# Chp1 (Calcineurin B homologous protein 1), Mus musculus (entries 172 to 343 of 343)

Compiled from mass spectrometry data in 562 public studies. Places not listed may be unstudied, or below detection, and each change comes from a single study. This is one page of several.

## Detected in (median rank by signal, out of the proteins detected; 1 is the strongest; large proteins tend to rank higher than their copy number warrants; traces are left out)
  mixed forebrain culture; rank 2100 of 3300 (1 study)
  neuroblastoma tumor; rank 3300 of 8200 (2 studies, 3000 to 3600)
  podocytes; rank 2700 of 5500 (2 studies, 1100 to 4300)
  primary myoblasts; rank 2600 of 5000 (2 studies, 1900 to 3300)
  3T3-L1 adipocytes; rank 2000 of 3000 (1 study)
  soleus muscle; rank 2600 of 4800 (5 studies, 970 to 2900)
  pluripotent stem cells; rank 3200 of 7000 (1 study)
  ovary; rank 3200 of 6900 (2 studies, 2500 to 3800)
  quadriceps muscle; rank 2600 of 4700 (2 studies, 2500 to 2700)
  Th2 cells; rank 3200 of 7200 (2 studies, 3000 to 3500)
  NCU10K cells; rank 2300 of 3600 (1 study)
  cortical cultures; rank 2500 of 4200 (1 study)
  bEnd.3 cells; rank 2800 of 5300 (2 studies, 2200 to 3400)
  N9 microglia; rank 3100 of 6300 (1 study)
  Hoxb8 progenitor cells; rank 2700 of 4800 (1 study)
  marginal zone B cells; rank 2700 of 4900 (1 study)
  splenic marginal zone B cells; rank 2700 of 4900 (1 study)
  neural retina; rank 3100 of 6200 (2 studies, 2800 to 3400)
  ventral tegmental area; rank 2200 of 3200 (1 study)
  NSC-34 cells; rank 3100 of 6300 (1 study)
  cortico-hippocampal neurons; rank 2400 of 3800 (1 study)
  embryonic stem cells; rank 3000 of 5600 (15 studies, middle half 2500 to 3500)
  bone marrow monocytes; rank 2600 of 4100 (1 study)
  reprogrammed hepatocytes; rank 2500 of 3800 (1 study)
  spinal cord stem cell cultures; rank 2800 of 4900 (1 study)
  retinal progenitor cells; rank 2800 of 4700 (1 study)
  mini-oocytes; rank 3200 of 6000 (1 study)
  spermatogonia; rank 3500 of 7300 (1 study)
  MII oocytes; rank 3000 of 5200 (2 studies, 2300 to 3600)
  immortalized bone marrow-derived macrophages; rank 3100 of 5700 (2 studies, 2200 to 4000)
  fetal liver HSPCs; rank 2500 of 3800 (1 study)
  cancer-associated fibroblasts; rank 3100 of 5500 (1 study)
  T cells; rank 3500 of 6800 (2 studies, 3200 to 3800)
  activated B cells; rank 3700 of 7800 (2 studies, 3500 to 4000)
  embryo; rank 3100 of 5400 (2 studies, 2900 to 3400)
  cytotoxic T cells; rank 3400 of 6600 (5 studies, 2500 to 3800)
  head; rank 3200 of 5800 (1 study)
  microglia; rank 3400 of 6100 (6 studies, 1900 to 3600)
  cortical neurons (Mus musculus with West Nile virus); rank 3000 of 4800 (1 study)
  Th17 cells; rank 3400 of 6000 (1 study)
  CGR8 cells; rank 3400 of 6000 (1 study)
  activated CD4+ T cells; rank 3100 of 4800 (1 study)
  preosteoclasts; rank 3300 of 5600 (1 study)
  MIN6 cells; rank 4100 of 8300 (1 study)
  AML cells; rank 3300 of 5600 (1 study)
  peritoneal exudate cells; rank 3100 of 4700 (1 study)
  primary neurons; rank 4300 of 9200 (1 study)
  J774A.1 cells; rank 3500 of 5900 (1 study)
  cortical astrocytes; rank 3700 of 6500 (1 study)
  muscle stem cells; rank 3500 of 5900 (2 studies, 2200 to 4700)
  Paneth cells (Mus musculus with Salmonella enterica); rank 3100 of 4600 (1 study)
  CD4+ T cells; rank 3700 of 6600 (6 studies, 2500 to 5000)
  late 1-cell embryo; rank 3300 of 5200 (2 studies, 2900 to 3700)
  dentate gyrus; rank 3100 of 4700 (1 study)
  peritoneal mast cells; rank 3100 of 4700 (1 study)
  IMG microglial cells; rank 4100 of 7700 (2 studies, 3800 to 4300)
  Paneth cells; rank 3100 of 4600 (1 study)
  spleen B cells; rank 3600 of 5900 (2 studies, 2900 to 4200)
  cultured microglia; rank 3900 of 7000 (1 study)
  lung tumor; rank 3500 of 5500 (1 study)
  CD8+ T cells; rank 3900 of 6700 (9 studies, middle half 3300 to 4300)
  blood progenitor cells; rank 4400 of 8300 (1 study)
  testis; rank 4500 of 8900 (2 studies, 3000 to 6100)
  B cells; rank 3800 of 6000 (1 study)
  LLC cells; rank 3600 of 5500 (1 study)
  spermatocytes; rank 4100 of 7000 (1 study)
  thoracic aorta; rank 4500 of 7900 (1 study)
  spinal cord macrophages; rank 4600 of 8400 (1 study)
  round spermatids; rank 4400 of 7000 (1 study)
  ML-1 cells; rank 4500 of 7000 (1 study)
  lymph node T cells; rank 4700 of 7000 (1 study)
  embryo head; rank 4900 of 7400 (1 study)

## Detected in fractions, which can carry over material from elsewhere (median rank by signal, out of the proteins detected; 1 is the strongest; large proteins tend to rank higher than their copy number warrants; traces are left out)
  kidney, nuclear extract; rank 310 of 7200 (1 study)
  prostate dorsolateral lobe, extracellular matrix; rank 160 of 1200 (1 study)
  adipocytes, extracellular vesicles; rank 210 of 1800 (1 study)
  gonadal white adipocytes, culture medium; rank 480 of 6900 (1 study)
  brain and spinal cord, myelin; rank 450 of 4400 (1 study)
  intestine, integral membranes; rank 390 of 1900 (1 study)
  kidney, integral membranes; rank 410 of 1700 (1 study)
  dental epithelium, nucleus; rank 450 of 2000 (1 study)
  brain microvessels, microvascular fragments; rank 1000 of 9100 (1 study)
  liver, nuclear extract; rank 880 of 6500 (1 study)
  lung, nuclear extract; rank 980 of 7400 (1 study)
  mesothelial cells, membranes; rank 1000 of 6000 (1 study)
  small intestinal epithelial cells, membranes; rank 1100 of 6400 (1 study)
  E0771 LM2 cells, plasma membrane; rank 930 of 3300 (1 study)
  bone marrow, membranes; rank 1500 of 8500 (1 study)
  cortical neuron soma, soma; rank 1700 of 5800 (1 study)
  striatum, synaptosomes; rank 2000 of 7800 (1 study)
  cerebral cortex, synaptoneurosomes; rank 2200 of 8600 (1 study)
  C2C12 cells, cytoplasm; rank 2000 of 6900 (1 study)
  hippocampus, synaptosomes; rank 2200 of 8100 (1 study)
  cerebral cortex, synaptosomes; rank 2300 of 8100 (1 study)

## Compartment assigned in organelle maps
  endoplasmic reticulum; cortical neurons

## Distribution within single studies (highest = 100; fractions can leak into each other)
  mesangial cells 100, podocytes 48, glomerular endothelial cells 46
  intestinal villus 100, intestinal smooth muscle 28, intestinal crypt (Paneth cell-enriched) 13
  lung 100, kidney 95, thymus 25, spleen 22
  blastocyst 100, MII oocytes 48, 4-cell embryo 37, morula 35, down to late 1-cell embryo 32
  BV-2 cells 100, microglia 44, cultured microglia 26
  gonadal adipose tissue 100, subcutaneous white adipose tissue 81, small intestine 25, kidney 19, down to bone marrow 3
  dorsal spinal cord 100, sciatic nerve 69, dorsal root ganglion 49, paw skin 45
  fractions of neural stem cells: whole 100, nucleus 92, cytosol 46
  tectum 100, hippocampus 67, striatum 66, frontal cortex 66, down to cerebellum 46
  fractions of 4T1 cells: 2800 g pellet 100, large extracellular vesicles 39, blebbisomes 29, small extracellular vesicles 15, down to motile vesicles 12

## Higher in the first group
  splenic CD23+ B cells from mice, purified and stimulated in vitro | TLR9 ligand added vs none, in wild-type B cells stimulated with anti-IgM and anti-CD40 | 1.5x (n=4)
  splenic CD23+ B cells from mice, purified and stimulated in vitro | TLR9 ligand added vs none, in Rock1 knockout B cells stimulated with anti-IgM and anti-CD40 | 1.4x (n=4)
  blastocysts from C57BL/6J female x PWK/PhJ male mice, cultured in vitro from 8-cell embryos vs full-grown oocytes of C57BL/6J female mice | blastocyst vs full-grown oocyte | 6.3x (n=2)
  brain of C57BL/6J mice | 4 weeks vs 1 week of age | 1.7x (n=9)
  crude mitochondrial fraction from brown adipose tissue of adult mice | cold (6 °C) for 7 days vs thermoneutrality (30 °C) | quantified only in cold 7 d (n=3)
  cultured Kras-driven mouse cancer cells (PMXS vector control line) | interferon gamma vs untreated | 1.4x (n=3)
  primary CD4+ T cells from mice transduced with an empty vector | CD3/CD28 activation for 48 h vs non-stimulated, empty vector | 1.7x (n=4)
  mouse embryonic fibroblasts and early iPSC colonies during reprogramming with Yamanaka factors | CYLD-deficient vs wild-type, day 3 of reprogramming | 1.7x (n=3)
  mouse embryonic fibroblasts and early iPSC colonies during reprogramming with Yamanaka factors | CYLD-deficient vs wild-type, day 4 of reprogramming | 1.7x (n=3)
  mouse E14Tg2a embryonic stem cells | epiblast-like stem cells (72 h) vs 2iL ground state | 1.5x (n=3)
  mouse E14Tg2a embryonic stem cells | 2iL to serum/LIF for 3 days vs 2iL | 1.7x (n=3)
  neutrophils differentiated from mouse Hoxb8 cells for 4 days vs mouse Hoxb8 cell-derived progenitors, before differentiation | day 4 neutrophils vs day 0 progenitors, control cells | 1.6x (n=3)
  immortalized mouse macrophages with CRISPR MARCKS knockout | LPS (6 h) vs untreated, in MARCKS knockout cells | 1.9x (n=3)
  mini-gut organoids grown from mouse Lgr5+ intestinal stem cells in Matrigel | differentiated enterocyte-like state (Wnt inhibition with IWP-2) vs crypt-like state (Wnt stimulation with CHIR99021) | 1.9x (n=3)
  mini-gut organoids grown in Matrigel from mouse Lgr5+ intestinal stem cells | differentiated (Wnt inhibition, IWP-2) vs crypt-like (Wnt stimulation, CHIR99021) | 1.9x (n=3)
  kidney of C57BL/6J mice | 4 weeks vs 1 week of age | 2.3x (n=10)
  liver of mice | Coasy ASO vs control ASO, both on CDAHFD | 1.5x (n=6)
  liver of female Lal-/- (lysosomal acid lipase-deficient) mice | lanifibranor (30 mg/kg, 21 days) vs vehicle | 2.2x (n=4)
  liver of mice | long-acting glucagon analogue vs vehicle, chow diet | 1.6x (n=4)
  cultured primary mouse mast cells | IL-4 vs untreated | 1.5x (n=4)
  cultured primary mouse mast cells | IgE and IL-4 vs untreated | 1.6x (n=4)
  mouse NIH-3T3 fibroblasts | valinomycin vs vehicle | 3.9x (n=3)
  oocytes isolated from mouse ovaries | postnatal day 15 vs day 10 | 5.7x (n=6)
  retinas of adult C57BL/6J mice | Rho P23H/WT retinitis pigmentosa model vs wild type | 1.6x (n=8)
  sorted male germ cells from mouse testis | round spermatids vs late diplotene spermatocytes | 1.5x (n=3)
  sorted male germ cells from mouse testis | zygotene vs leptotene spermatocytes | 1.7x (n=3)
  superior mesenteric artery of 14-week-old mice | smooth muscle-specific LRP1 knockout vs wild type | quantified only in LRP1 knockout (n=4)
  testes of adult mice | Mov10l1 conditional knockout vs littermate control | 3.3x (n=5)

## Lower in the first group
  3T3-L1 adipocytes differentiated in culture | Lactobacillus reuteri lysate vs untreated, day 8 of differentiation | 2.2x (n=4)
  secreted proteins in concentrated culture supernatant of mouse 9091 pancreatic cancer cells | trametinib plus nintedanib (3 days) vs untreated | 1.9x (n=3)
  B cells purified from lymph nodes of adult C57BL/6 mice | anti-IgM + IL-4 (40 h) vs naive | 1.7x (n=3)
  membrane fraction of bone marrow cells from INR leukemic mice co-cultured with bone marrow endothelial cells | Compound 27 Elovl1 inhibitor (7 days) vs vehicle | 2.2x (n=3)
  EpCAM+ colonic epithelial cells sorted from distal colon of C57BL/6 mice | wild-type C. rodentium-attached cells (6 dpi) vs uninfected | 1.4x (n=3)
  EpCAM+ colonic epithelial cells sorted from distal colon of C57BL/6 mice | CRM12 C. rodentium-attached cells (6 dpi) vs uninfected | 1.3x (n=3)
  cultured mouse cells with mutant ZNG1 vs cultured mouse cells with wild-type ZNG1 | ZNG1 mutant vs wild type, both with Beng50 | 1.9x (n=4)
  mouse embryonic stem cells (E14TG2a) differentiated towards epiblast-like cells | 72 h of epiblast-like cell induction vs untreated | 1.6x (n=4)
  epididymal visceral white adipose tissue of mice | 8 weeks high-fat diet vs 8 weeks regular chow | 3x (n=5)
  epididymal visceral white adipose tissue of mice | 4 weeks high-fat diet then 4 weeks chow vs 8 weeks regular chow | 2.3x (n=5)
  gastrocnemius muscle of adult male mice | COX10 knockout vs wild type | 2.1x (n=3)
  medium conditioned for 24 h by gonadal white adipose tissue adipocytes from high-fat-diet-fed mice | medium from Atg7 knockout adipocytes vs medium from wild type adipocytes, both on high-fat diet | 3.4x (n=4)
  kidney of adult mice | unilateral ureteral obstruction vs sham operation | 2.3x (n=5)
  liver of C57BL/6N-background mice | Apc/Smad4 intestinal cancer cachexia vs wild-type littermates, females | 1.3x (n=2)
  liver of BALB/c nude mice | SEKI melanoma xenograft cachexia vs tumour-free controls, females | 1.3x (n=2)
  oocyte-like cells (mini-oocytes) induced in culture from mouse embryonic stem cells vs fully grown oocytes collected from ovaries of mice | 4F mini-oocytes (day 21) vs in vivo fully grown oocytes | 2.5x (n=3)
  mouse NIH-3T3 fibroblasts | valinomycin with oleic acid vs valinomycin alone | 3.6x (n=3)
  testis of 21-month-old male C57BL/6J mice | young plasma sEV injection vs PBS injection | 1.5x (n=4)

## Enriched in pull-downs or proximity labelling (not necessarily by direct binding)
  anti-FLAG pull-downs from Atg7 knockout mouse embryonic fibroblasts | ATG7(2) pull-down vs empty vector pull-down | 2.7x (n=3)

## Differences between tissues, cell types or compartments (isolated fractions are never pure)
  extracellular vesicles from mouse 4T1 breast cancer cells | MoVes vs large EVs | 3.7x lower (n=3)
  Mus musculus | isolated brain endothelial cells vs full brain tissue | 2.4x lower (n=4)
  Mus musculus | distal vs proximal colon epithelium | 2.3x lower (n=4)
  Mus musculus | dorsal spinal cord vs dorsal root ganglia | 1.9x higher (n=6)
  laser-capture microdissected regions of mouse small intestine | crypt region (Paneth cell-enriched) vs villi | 7.5x lower (n=3)
  Mus musculus | villi vs crypts, both pair-fed | 4.2x higher (n=7)
  Mus musculus nuclear extract | kidney vs liver, ZT4 | 3.3x higher (n=3)
  Mus musculus nuclear extract | kidney vs liver, ZT7 | 2.6x higher (n=3)
  Mus musculus | Lgr5-high cells vs Lgr5-low cells | 2.4x lower (n=12)
  hepatocytes sorted by CD73 and E-cadherin from mouse liver | lobule layer 8 vs lobule layer 1 | 1.8x lower (n=5)
  Mus musculus membranes | lung vs liver | 2.4x higher (n=3)
  Mus musculus | mesangial cells vs endothelial cells | 2.2x higher (n=5)
  mouse neural stem cells | nucleus vs cytosol | 1.9x higher (n=4)
  Mus musculus | pDC vs cDC1 | 2.7x higher (n=4)
  Mus musculus | pDC vs cDC2 | 2.6x higher (n=4)
  Mus musculus | epithelial cell-enriched fraction vs whole jejunum tissue | 2.1x higher (n=9)

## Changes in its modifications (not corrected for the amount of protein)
  S37 phosphorylation (P61022): quiescent primary lung fibroblasts from mice, grown to confluence in culture | 450 mOsm/l medium vs 350 mOsm/l control, both at 37 °C | 1.5x higher (n=2)
  S37 phosphorylation (P61022): quiescent primary lung fibroblasts from mice, grown to confluence in culture | 32 °C vs 37 °C, both in 350 mOsm/l medium | 1.6x lower (n=2)
  T7 phosphorylation (P61022): quiescent primary lung fibroblasts from mice, grown to confluence in culture | 32 °C vs 37 °C, both in 350 mOsm/l medium | 2.6x higher (n=2)
  T7 phosphorylation (P61022): mouse NMuMG mammary epithelial cells stably expressing the indicated construct | full-length Fgfr2 overexpression vs GFP | 1.6x higher (n=4)
  T7 phosphorylation (P61022): mouse NMuMG mammary epithelial cells stably expressing the indicated construct | Fgfr2 lacking exon 18 overexpression vs GFP | 1.8x higher (n=4)